# TMOD1 – Tropomodulin 1 in Equus caballus [A0A9L0RCX9]

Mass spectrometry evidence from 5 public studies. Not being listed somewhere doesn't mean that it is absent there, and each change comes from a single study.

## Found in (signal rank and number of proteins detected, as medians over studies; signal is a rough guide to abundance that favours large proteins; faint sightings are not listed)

  myofibroblasts — #1100 of 3200 (1 study)
  left ventricle — #1200 of 3600 (2 studies, 900 to 1600)
  right ventricle — #1600 of 4600 (1 study)
  superficial digital flexor tendon — #1700 of 4600 (1 study)
  deep digital flexor tendon — #1700 of 3900 (1 study)
  left atrium — #1700 of 3100 (3 studies, 1600 to 1900)
  common digital extensor tendon — #2000 of 3800 (1 study)
  right atrium — #2400 of 3900 (2 studies, 2000 to 2800)